## Glycine max GLYMA_13G130900 (Uncharacterized protein)

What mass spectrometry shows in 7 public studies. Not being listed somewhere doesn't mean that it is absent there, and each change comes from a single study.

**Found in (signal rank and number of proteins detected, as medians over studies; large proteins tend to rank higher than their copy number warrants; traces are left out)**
- root  no. 250 of 5500 (1 study)
- leaf (Glycine max with Tetranychus urticae)  no. 130 of 840 (1 study)
- radicle  no. 280 of 3100 (1 study)
- leaf  no. 600 of 1800 (3 studies, 290 to 800)
- seed  no. 1500 of 3500 (1 study)
- alternative protein food  no. 2300 of 4300 (1 study)